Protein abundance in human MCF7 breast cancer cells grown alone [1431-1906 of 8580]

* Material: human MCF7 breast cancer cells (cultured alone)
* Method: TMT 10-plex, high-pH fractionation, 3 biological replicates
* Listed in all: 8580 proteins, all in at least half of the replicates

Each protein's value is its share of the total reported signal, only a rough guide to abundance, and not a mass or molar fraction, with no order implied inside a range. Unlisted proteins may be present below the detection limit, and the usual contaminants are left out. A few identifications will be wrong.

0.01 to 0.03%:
* ABCC1
* ACAA1
* ACBD5
* ACOT7
* ACSF2
* ACSS3
* ADRM1
* ADSL
* ADSS2
* AFDN
* AGK
* AHCYL2
* AIMP2
* AIP
* AK4
* AKR1A1
* ALCAM
* ALDH6A1
* ALG5
* ANAPC7
* ANKLE2
* ANP32E
* AP3M1
* ARF6
* ARFGEF1
* ARFIP1
* ARHGEF1
* ARMC6
* ARMC8
* ARPC1B
* ATL2
* ATP1B1
* ATP1B3
* ATP2C1
* ATP5ME
* ATP5PO
* ATP6V1B2
* ATP6V1E1
* ATR
* BANF1
* BLVRA
* BPNT1
* BRD2
* BRD4
* BRD8
* BRIP1
* BSG
* BUB3
* BYSL
* CAB39
* CARM1
* CC2D1A
* CCDC124
* CD9
* CDC27
* CDK2
* CEP131
* CHAMP1
* CHD1L
* CHORDC1
* CIRBP
* CIRH1A
* CLCC1
* CLTA
* CLTB
* CMTR1
* CNNM4
* CNP
* CNPY2
* COG2
* COG3
* COG4
* COG5
* COG7
* COL12A1
* COLGALT1
* COPS3
* COPS6
* CORO7
* COTL1
* COX5B
* CPSF3
* CPSF7
* CPT2
* CREBBP
* CRIP2
* CSNK2A2
* CTNNBL1
* CUL4A
* CUL5
* CYB5R1
* DCAF1
* DCXR
* DDX10
* DDX20
* DDX39B
* DDX47
* DDX56
* DHCR24
* DHCR7
* DHRS4
* DHX16
* DHX37
* DHX38
* DIS3
* DNAJA3
* DNAJB11
* DNAJC1
* DNAJC11
* DOCK6
* DOP1B
* DRG2
* DSG2
* DTX3L
* DTYMK
* DUT
* DYNC1LI2
* EBNA1BP2
* ECE1
* ECI1
* EFL1
* EGFR
* EHMT1
* EHMT2
* EIF2B3
* EIF3F
* EIF3K
* EIF4A2
* ELOB
* ELOC
* ENAH
* EP400
* EPB41L5
* EPS8L2
* ERAP1
* ERBIN
* ERC1
* ERCC6L
* ESRP1
* EXOC5
* EXOC7
* FAM50A
* FAM91A1
* FDXR
* FKBP2
* FKBP8
* FMR1
* FREM2
* FUT8
* G3BP2
* GALNT6
* GALNT7
* GAN
* GBA1
* GBE1
* GCC1
* GEMIN4
* GLA
* GNB2
* GNL1
* GOLGA5
* GPHN
* GPKOW
* GPS1
* GRB2
* GREB1
* GRHL2
* GSTK1
* GTF3C3
* H1-10
* H1-3
* HACD3
* HARS2
* HDGFL2
* HIBCH
* HINT1
* HIP1
* HMCES
* HNRNPH2
* HOOK1
* HPCAL1
* HSD17B12
* HTATIP2
* IDI1
* IGF1R
* IGSF3
* IKBIP
* IST1
* ITGA2
* ITGAV
* JAK1
* KIAA1524
* KIF15
* KIF1Bbeta
* KIF2A
* KLC2
* KPNA6
* L1CAM
* L1RE1
* L2HGDH
* LARP4
* LARP4B
* LARP7
* LAS1L
* LASP1
* LCP1
* LGALS1
* LGALS3
* LIG3
* LNPEP
* LSG1
* LSM14B
* LYAR
* MAPK1
* MARCKS
* MCTS1
* MDC1
* MIDEAS
* MLH1
* MOGS
* MON2
* MORC2
* MORF4L1
* MPRIP
* MRE11
* MRPL12
* MRPL15
* MRPL37
* MRPS31
* MSI2
* MTHFD2
* MTIF2
* MYEF2
* MYO5B
* NAA10
* NAGK
* NCAPG2
* NCLN
* NCOR1
* NDC80
* NDUFA10
* NDUFA9
* NDUFAB1
* NDUFAF2
* NDUFS2
* NEDD4
* NEDD8-MDP1
* NELFB
* NEMF
* NFKB2
* NIPSNAP1
* NIPSNAP2
* NOC2L
* NOC4L
* NOL8
* NOP16
* NRAS
* NSD2
* NT5C3A
* NUDT21
* NUDT5
* NUFIP2
* NUP85
* NUP88
* NUTF2
* NVL
* NXF1
* OAS3
* OCRL
* ORC3
* OS9
* OSBP
* OXA1L
* OXSR1
* PACSIN2
* PAPOLA
* PARN
* PCF11
* PDCD6
* PDLIM1
* PELP1
* PFKM
* PGLS
* PGP
* PGRMC1
* PICALM
* PIGS
* PIK3C2A
* PLCB3
* PLOD1
* PLOD3
* PLRG1
* PLXNB2
* PLXND1
* PMM2
* POGZ
* POLA1
* POLD1
* POLDIP2
* POLR1B
* PPAT
* PPP2CB
* PPP2R2A
* PPP2R5E
* PPP3CA
* PRC1
* PRDX4
* PRKAA1
* PRKACA
* PRKAG1
* PRMT3
* PRPF31
* PRPSAP2
* PRRC1
* PSMA2
* PSMB3
* PSMD7
* PSME3
* PSME4
* PTCD3
* PTGR1
* PTPN6
* PUS1
* PXN
* QSOX2
* RAB11FIP1
* RAB21
* RAB22A
* RAB35
* RABEP1
* RAD23A
* RAE1
* RAI1
* RALA
* RAP1GDS1
* RBBP5
* RBM12
* RBM12B
* RBM15
* RBM22
* RBM26
* RBM4
* RBM47
* RBM8A
* RCN1
* RFC3
* RHEB
* RHOT2
* RMDN3
* RNF40
* RNPS1
* RPL14
* RPL28
* RPL31
* RPL38
* RPS23
* RPS26
* RPS27L
* RPS6KB1
* RRS1
* RTF1
* RTF2
* SACM1L
* SAR1A
* SBNO1
* SCAF11
* SCYL1
* SCYL2
* SDAD1
* SDF4
* SEC24D
* SEC61A1
* SEMA4C
* SERPINB1
* SERPINB6
* SF3B6
* SH3BGRL
* SH3GL1
* SH3KBP1
* SHMT1
* SIPA1L1
* SKIC2
* SLC25A10
* SLC4A1AP
* SLC7A2
* SMARCE1
* SMPD4
* SNRPB
* SNX6
* SOD1
* SPATS2L
* SPR
* SPTLC2
* SQLE
* SQOR
* SRPK1
* SSBP1
* STAM
* STAM2
* STK10
* STRN
* STXBP2
* SUGP1
* SUGT1
* SYNPO2
* TANC2
* TARS2
* TASOR
* TATDN1
* TAX1BP1
* TBC1D9B
* TBCE
* TBK1
* TCEAL4
* TECR
* TEX2
* TFAM
* THOC3
* THOP1
* THUMPD1
* TICAM2
* TIMELESS
* TIMM50
* TLK2
* TM9SF3
* TMF1
* TMTC3
* TOMM34
* TPD52
* TPD52L1
* TRNT1
* TSG101
* TSNAX
* TSR1
* TST
* TTC1
* TTF2
* TUBB3
* UBE2L3
* UBE2M
* UBE2Z
* UBE3C
* UBE4B
* UBR2
* UFD1
* UHRF1
* UPF2
* UQCRB
* USP47
* UTP18
* UTP6
* VAC14
* VASP
* VIRMA
* VPS11
* VPS13A
* VPS26A
* VPS33B
* VPS45
* VTA1
* WBP11
* WDR33
* WDR44
* WDR46
* WDR82
* WFS1
* XPNPEP1
* XRCC1
* YES1
* YY1
* ZC3H13
* ZC3H14
* ZC3H15
* ZMYM3
* ZNF512B
* ZW10